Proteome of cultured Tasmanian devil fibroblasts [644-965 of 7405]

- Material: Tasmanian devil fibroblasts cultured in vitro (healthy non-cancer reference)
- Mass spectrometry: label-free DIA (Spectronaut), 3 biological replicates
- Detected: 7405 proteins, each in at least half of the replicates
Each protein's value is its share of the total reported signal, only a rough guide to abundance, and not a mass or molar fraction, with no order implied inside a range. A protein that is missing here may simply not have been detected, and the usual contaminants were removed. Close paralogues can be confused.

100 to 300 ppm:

| gene | protein |
| --- | --- |
| A0A7N4NPP8 | Lymphocyte specific protein 1 |
| A0A7N4NRU5 | Ras homolog family member C |
| A0A7N4NZV7 | E2 ubiquitin-conjugating enzyme |
| A0A7N4P3N0 | Ubiquitin-like protein NEDD8 |
| ABCB11 | ATP binding cassette subfamily B member 11 |
| ABCE1 | ATP binding cassette subfamily E member 1 |
| ACAA2 | Acetyl-CoA acyltransferase 2 |
| ACAT2 | Acetyl-CoA acetyltransferase 2 |
| ACOT9 | Acyl-CoA thioesterase 9 |
| ACTA1 | Actin alpha 1, skeletal muscle |
| ACTR1A | Actin related protein 1A |
| ADAM10 | ADAM metallopeptidase domain 10 |
| ADPGK | ADP dependent glucokinase |
| ADPRH | ADP-ribosylarginine hydrolase |
| AGFG1 | ArfGAP with FG repeats 1 |
| AIMP1 | Aminoacyl tRNA synthetase complex interacting multifunctional protein 1 |
| ALDH7A1 | aldehyde dehydrogenase (NAD(+)) |
| ALG12 | Mannosyltransferase |
| ALYREF | Aly/REF export factor |
| ANO1 | Anoctamin |
| ANXA7 | Annexin |
| AP1G1 | AP-1 complex subunit gamma |
| AP2B1 | AP complex subunit beta |
| APEX1 | DNA-(apurinic or apyrimidinic site) endonuclease |
| ARHGDIG | Rho GDP dissociation inhibitor gamma |
| ARL1 | ADP ribosylation factor like GTPase 1 |
| ARL8B | ADP ribosylation factor like GTPase 8B |
| ARPC1A | Actin-related protein 2/3 complex subunit |
| ARPP19 | cAMP regulated phosphoprotein 19 |
| ASPH | Aspartate beta-hydroxylase |
| ATP1B3 | Sodium/potassium-transporting ATPase subunit beta |
| ATP2A3 | Calcium-transporting ATPase |
| ATP2B1 | Calcium-transporting ATPase |
| ATP5F1D | ATP synthase F1 subunit delta |
| ATP5PD | ATP synthase subunit d, mitochondrial |
| ATP5PO | ATP synthase subunit O, mitochondrial |
| ATP6V0D1 | ATPase H+ transporting V0 subunit d1 |
| ATP6V1B2 | Vacuolar proton pump subunit B |
| ATP8 | ATP synthase protein 8 |
| BAG2 | BAG cochaperone 2 |
| BAX | Bcl-2 Bcl-2 homology region 1-3 domain-containing protein |
| BGN | Biglycan |
| BLMH | Bleomycin hydrolase |
| BPNT1 | 3'(2'), 5'-bisphosphate nucleotidase 1 |
| BTF3L4 | Transcription factor BTF3 |
| BUB3 | BUB3 mitotic checkpoint protein |
| CAD | CAD protein |
| CAPN1 | Calpain 1 |
| CAPRIN1 | Cell cycle associated protein 1 |
| CAST | Calpastatin |
| CAV1 | Caveolin |
| CAVIN1 | Caveolae associated protein 1 |
| CAVIN3 | Caveolae associated protein 3 |
| CBX3 | Chromobox 3 |
| CCDC90B | Coiled-coil domain containing 90B |
| CDC37 | Hsp90 co-chaperone Cdc37 |
| CDIPT | CDP-diacylglycerol--inositol 3-phosphatidyltransferase |
| CFL2 | ADF-H domain-containing protein |
| CLTCL1 | Clathrin heavy chain |
| CNDP2 | Carnosine dipeptidase 2 |
| CPT1A | carnitine O-palmitoyltransferase |
| CRMP1 | Collapsin response mediator protein 1 |
| CRTAP | Cartilage associated protein |
| CSDE1 | Cold shock domain containing E1 |
| CSE1L | Exportin-2 |
| CSNK2B | Casein kinase II subunit beta |
| CSTF3 | Cleavage stimulation factor subunit 3 |
| CTHRC1 | Collagen triple helix repeat containing 1 |
| CTNNB1 | Catenin beta 1 |
| CTNND1 | Catenin delta 1 |
| CTPS1 | CTP synthase |
| CYB5A | Cytochrome b5 type A |
| CYC1 | Cytochrome c1 |
| DAZAP1 | DAZ associated protein 1 |
| DBN1 | Drebrin 1 |
| DCTN1 | Dynactin subunit 1 |
| DCTN2 | Dynactin subunit 2 |
| DDB1 | DNA damage-binding protein 1 |
| DDX39A | RNA helicase |
| DDX50 | RNA helicase |
| DHX9 | RNA helicase |
| DLD | Dihydrolipoyl dehydrogenase |
| DNM2 | dynamin GTPase |
| DPM1 | Dolichol-phosphate mannosyltransferase subunit 1 |
| DPP7 | Dipeptidyl peptidase 7 |
| DRG1 | Developmentally regulated GTP binding protein 1 |
| DYNC1LI2 | Dynein light intermediate chain |
| ECHS1 | Enoyl-CoA hydratase, short chain 1 |
| ECI1 | Enoyl-CoA delta isomerase 1 |
| EDF1 | Endothelial differentiation related factor 1 |
| EHD1 | EH domain containing 1 |
| EHD3 | EH domain containing 3 |
| EIF1B | SUI1 domain-containing protein |
| EIF2S3 | protein-synthesizing GTPase |
| EIF3E | Eukaryotic translation initiation factor 3 subunit E |
| EIF3F | Eukaryotic translation initiation factor 3 subunit F |
| EIF3L | Eukaryotic translation initiation factor 3 subunit L |
| EIF4E | Eukaryotic translation initiation factor 4E |
| EIF4G2 | Eukaryotic translation initiation factor 4 gamma 2 |
| EIF4H | Eukaryotic translation initiation factor 4H |
| EIF5B | Eukaryotic translation initiation factor 5B |
| EMC1 | ER membrane protein complex subunit 1 |
| EMC3 | ER membrane protein complex subunit 3 |
| EP400 | E1A binding protein p400 |
| EPG5 | Ectopic P-granules 5 autophagy tethering factor |
| ERGIC1 | Endoplasmic reticulum-Golgi intermediate compartment protein |
| ESYT1 | Extended synaptotagmin 1 |
| ETFA | Electron transfer flavoprotein subunit alpha |
| ETFB | Electron transfer flavoprotein subunit beta |
| EVL | Enah/Vasp-like |
| EWSR1 | EWS RNA binding protein 1 |
| FAAP100 | FA core complex associated protein 100 |
| FABP5 | Fatty acid binding protein 5 |
| FARSA | phenylalanine--tRNA ligase |
| FARSB | Phenylalanine--tRNA ligase beta subunit |
| FBL | Fibrillarin |
| FKBP3 | peptidylprolyl isomerase |
| FNDC3B | Fibronectin type III domain containing 3B |
| FUBP3 | Far upstream element binding protein 3 |
| G3BP1 | G3BP stress granule assembly factor 1 |
| G3BP2 | G3BP stress granule assembly factor 2 |
| G3VY31 | Chloride intracellular channel protein |
| GALE | UDP-galactose-4-epimerase |
| GALNT2 | Polypeptide N-acetylgalactosaminyltransferase |
| GARS1 | Glycine--tRNA ligase |
| GART | Trifunctional purine biosynthetic protein adenosine-3 |
| GCLM | GCS light chain |
| GCN1 | GCN1 activator of EIF2AK4 |
| GET3 | Guided entry of tail-anchored proteins factor 3, ATPase |
| GFM1 | Elongation factor G, mitochondrial |
| GNA11 | G protein subunit alpha 11 |
| GNAQ | G protein subunit alpha q |
| GNB4 | G protein subunit beta 4 |
| GRN | Granulins domain-containing protein |
| GSPT1 | Tr-type G domain-containing protein |
| GSR | glutathione-disulfide reductase |
| GYG1 | Glycogenin 1 |
| HACD3 | Very-long-chain (3R)-3-hydroxyacyl-CoA dehydratase |
| HADH | Hydroxyacyl-CoA dehydrogenase |
| HADHA | enoyl-CoA hydratase |
| HDAC1 | Histone deacetylase 1 |
| HEXA | Beta-hexosaminidase |
| HMGCS1 | Hydroxymethylglutaryl-CoA synthase |
| HNRNPL | Heterogeneous nuclear ribonucleoprotein L |
| HSD17B10 | Hydroxysteroid 17-beta dehydrogenase 10 |
| HSPA2 | Heat shock protein family A (Hsp70) member 2 |
| HSPH1 | Heat shock protein family H (Hsp110) member 1 |
| HTRA1 | HtrA serine peptidase 1 |
| IARS2 | isoleucine--tRNA ligase |
| IKBIP | IKBKB interacting protein |
| IL18 | Interleukin-18 |
| IMMT | MICOS complex subunit MIC60 |
| IPO9 | Importin 9 |
| ITGA7 | Integrin subunit alpha 7 |
| KARS1 | Lysine--tRNA ligase |
| KIF5B | Kinesin-like protein |
| LAMB1 | Laminin subunit beta 1 |
| LARS1 | leucine--tRNA ligase |
| LCP1 | Lymphocyte cytosolic protein 1 |
| LDHB | L-lactate dehydrogenase |
| LIMS2 | LIM and senescent cell antigen-like-containing domain protein |
| LMAN1 | Lectin, mannose binding 1 |
| LMAN2L | Lectin, mannose binding 2 like |
| LOC100915119 | Charged multivesicular body protein 1B |
| LOC100916907 | von Willebrand factor A domain containing 5A |
| LOC100918029 | Flavin-containing monooxygenase |
| LOC100920165 | Cytochrome b-c1 complex subunit Rieske, mitochondrial |
| LOC100920732 | Ribosomal protein L39 |
| LOC100920855 | SUI1 domain-containing protein |
| LOC100925390 | Small nuclear ribonucleoprotein-associated protein |
| LOC100925942 | Serpin domain-containing protein |
| LOC100927168 | Histone H3 |
| LOC100928872 | Prealbumin-like fold domain-containing protein |
| LOC100929216 | Serpin domain-containing protein |
| LOC100930002 | Small nuclear ribonucleoprotein Sm D2 |
| LOC100930478 | hexokinase |
| LOC100933548 | Cathepsin L |
| LOC100934670 | Gasdermin-A |
| LOC100935369 | Ubiquinol-cytochrome c reductase core protein 2 |
| LOC111719515 | Serpin domain-containing protein |
| LOC111721251 | Cytochrome c domain-containing protein |
| LOC116420230 | HAUS augmin like complex subunit 7 |
| LSM3 | U6 snRNA-associated Sm-like protein LSm3 |
| LSS | Terpene cyclase/mutase family member |
| MAGOHB | Mago homolog B, exon junction complex subunit |
| MARVELD1 | MARVEL domain containing 1 |
| MAT2A | S-adenosylmethionine synthase |
| MBNL1 | Muscleblind like splicing regulator 1 |
| MECP2 | Methyl-CpG-binding protein 2 |
| METTL13 | Methyltransferase 13, eEF1A lysine and N-terminal methyltransferase |
| MFGE8 | Milk fat globule-EGF factor 8 protein |
| MRC2 | Mannose receptor C type 2 |
| MSMO1 | Methylsterol monooxygenase 1 |
| MVP | Major vault protein |
| MYO1C | Myosin IC |
| NDRG1 | N-myc downstream regulated 1 |
| NIBAN2 | Niban apoptosis regulator 2 |
| NIPSNAP1 | Nipsnap homolog 1 |
| NNT | proton-translocating NAD(P)(+) transhydrogenase |
| NPEPPS | Aminopeptidase |
| NSFL1C | NSFL1 cofactor p47 |
| NSUN2 | tRNA (cytosine(34)-C(5))-methyltransferase |
| NUCKS1 | Nuclear casein kinase and cyclin dependent kinase substrate 1 |
| NUDT5 | Nudix hydrolase 5 |
| OGDH | oxoglutarate dehydrogenase (succinyl-transferring) |
| OLA1 | Obg-like ATPase 1 |
| P3H1 | procollagen-proline 3-dioxygenase |
| PAFAH1B1 | Platelet-activating factor acetylhydrolase IB subunit alpha |
| PARK7 | protein deglycase |
| PC | pyruvate carboxylase |
| PDLIM5 | PDZ and LIM domain 5 |
| PEPD | Peptidase D |
| PFKFB2 | 6-phosphofructo-2-kinase/fructose-2,6-biphosphatase 2 |
| PFKL | ATP-dependent 6-phosphofructokinase |
| PFN2 | Profilin |
| PGD | 6-phosphogluconate dehydrogenase, decarboxylating |
| PIR | Pirin |
| PLEKHO2 | Pleckstrin homology domain containing O2 |
| PLIN2 | Perilipin |
| POGLUT2 | Protein O-glucosyltransferase 2 |
| PPP1CB | Serine/threonine-protein phosphatase |
| PPP3CB | Serine/threonine-protein phosphatase |
| PRDX3 | Peroxiredoxin 3 |
| PRKACA | cAMP-dependent protein kinase |
| PRKAR1A | Protein kinase cAMP-dependent type I regulatory subunit alpha |
| PRXL2A | Uncharacterized protein |
| PSMA5 | Proteasome subunit alpha type |
| PSMB3 | Proteasome subunit beta |
| PSMB5 | Proteasome subunit beta |
| PSMC4 | AAA+ ATPase domain-containing protein |
| PSMC6 | Proteasome 26S subunit, ATPase 6 |
| PSMD2 | 26S proteasome non-ATPase regulatory subunit 2 |
| PSMD6 | Proteasome 26S subunit, non-ATPase 6 |
| PSMD7 | MPN domain-containing protein |
| PSMD8 | 26S proteasome non-ATPase regulatory subunit 8 |
| PSME3 | Proteasome activator subunit 3 |
| PSPC1 | Paraspeckle component 1 |
| PTGES | glutathione transferase |
| PTK7 | Protein tyrosine kinase 7 (inactive) |
| PTPA | Serine/threonine-protein phosphatase 2A activator |
| QARS1 | glutamine--tRNA ligase |
| QKI | KH domain-containing RNA-binding protein QKI |
| RAB14 | Ras-related protein Rab-14 |
| RAB18 | Ras-related protein Rab-18 |
| RAB1B | RAB1B, member RAS oncogene family |
| RAB6A | RAB6A, member RAS oncogene family |
| RAD23A | RAD23 homolog A, nucleotide excision repair protein |
| RALA | RAS like proto-oncogene A |
| RAN | GTP-binding nuclear protein Ran |
| RAP2A | Ras-related protein Rap-2 |
| RARS1 | Arginine--tRNA ligase, cytoplasmic |
| RBM14 | RNA binding motif protein 14 |
| RBMX | RRM domain-containing protein |
| RDH11 | Retinol dehydrogenase 11 |
| RPL32 | Ribosomal protein L32 |
| RPL37A | Ribosomal protein L37a |
| RPS15 | 40S ribosomal protein S15 |
| RPS17 | Small ribosomal subunit protein eS17 |
| RPS23 | Small ribosomal subunit protein uS12 |
| RTCB | RNA-splicing ligase RtcB homolog |
| RTN3 | Reticulon |
| RUVBL1 | RuvB-like helicase |
| RUVBL2 | RuvB-like helicase |
| S100A16 | Protein S100 |
| SAR1A | Secretion associated Ras related GTPase 1A |
| SAR1B | Secretion associated Ras related GTPase 1B |
| SARNP | SAP domain containing ribonucleoprotein |
| SCARB2 | Scavenger receptor class B member 2 |
| SDC2 | Syndecan |
| SEC11A | Signal peptidase complex catalytic subunit SEC11 |
| SEC13 | SEC13 homolog, nuclear pore and COPII coat complex component |
| SEC22B | Vesicle-trafficking protein SEC22b |
| SEC23A | Protein transport protein SEC23 |
| SEC62 | Translocation protein SEC62 |
| SF3B3 | Splicing factor 3b subunit 3 |
| SH3GL1 | SH3 domain containing GRB2 like 1, endophilin A2 |
| SH3GLB1 | Endophilin-B1 |
| SKP1 | S-phase kinase-associated protein 1 |
| SNRNP70 | U1 small nuclear ribonucleoprotein 70 kDa |
| SNRPA1 | Small nuclear ribonucleoprotein polypeptide A' |
| SPTBN2 | Spectrin beta, non-erythrocytic 2 |
| SPTLC1 | Aminotransferase class I/classII domain-containing protein |
| SRPRB | Signal recognition particle receptor subunit beta |
| SSB | Small RNA binding exonuclease protection factor La |
| SSRP1 | FACT complex subunit SSRP1 |
| STRAP | Serine/threonine kinase receptor associated protein |
| STT3B | dolichyl-diphosphooligosaccharide--protein glycotransferase |
| SUPT16H | FACT complex subunit |
| SYNPO | Synaptopodin |
| TBCA | Tubulin-specific chaperone A |
| TECR | very-long-chain enoyl-CoA reductase |
| TFG | Trafficking from ER to golgi regulator |
| THOP1 | Peptidase M3A/M3B catalytic domain-containing protein |
| TIMM44 | RRM domain-containing protein |
| TM9SF2 | Transmembrane 9 superfamily member |
| TMED2 | Transmembrane p24 trafficking protein 2 |
| TMED5 | GOLD domain-containing protein |
| TMED9 | GOLD domain-containing protein |
| TMEM109 | Transmembrane protein 109 |
| TMEM131L | Transmembrane 131 like |
| TMEM167A | Protein kish |
| TMEM33 | Transmembrane protein 33 |
| TMOD3 | Tropomodulin 3 |
| TNPO1 | Transportin 1 |
| TOP2A | DNA topoisomerase 2 |
| TPR | Nucleoprotein TPR |
| TRIM28 | Tripartite motif containing 28 |
| TSPO | Translocator protein |
| TXNDC12 | Thioredoxin domain-containing protein 12 |
| TXNRD1 | thioredoxin-disulfide reductase |
| UBAP2L | Ubiquitin associated protein 2 like |
| UBE2L3 | UBC core domain-containing protein |
| UCHL1 | Ubiquitin carboxyl-terminal hydrolase |
| UCHL5 | Ubiquitin carboxyl-terminal hydrolase |
| UFL1 | E3 UFM1-protein ligase 1 |
| UPF1 | UPF1 RNA helicase and ATPase |
| USP14 | Ubiquitin carboxyl-terminal hydrolase |
| USP42 | Ubiquitin specific peptidase 42 |
| USP5 | Ubiquitin carboxyl-terminal hydrolase |
| VPS4A | vesicle-fusing ATPase |
| WARS1 | Tryptophan--tRNA ligase, cytoplasmic |
| YARS1 | Tyrosine--tRNA ligase |